queE (7-carboxy-7-deazaguanine synthase), Bacillus subtilis [O31677]

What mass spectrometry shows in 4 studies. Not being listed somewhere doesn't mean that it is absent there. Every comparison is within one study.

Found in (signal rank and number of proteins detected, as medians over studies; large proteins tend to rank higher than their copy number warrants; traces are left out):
cultured cells: rank 1000 of 1700 (3 studies, 800 to 1100)
pellicle biofilm: rank 1500 of 2500 (1 study)

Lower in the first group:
Bacillus subtilis PY79 cells with clean deletion of rsbRA-rsbS and all other stressosome components; 3% ethanol (60 min) vs untreated, in stressosome deletion strain: 1.6x (n=3)
Bacillus subtilis PY79 cells with stop codons in rsbRA and rsbS and deletion of other stressosome components; 3% ethanol (60 min) vs untreated, in rsbRA/rsbS stop-codon strain: 1.5x (n=3)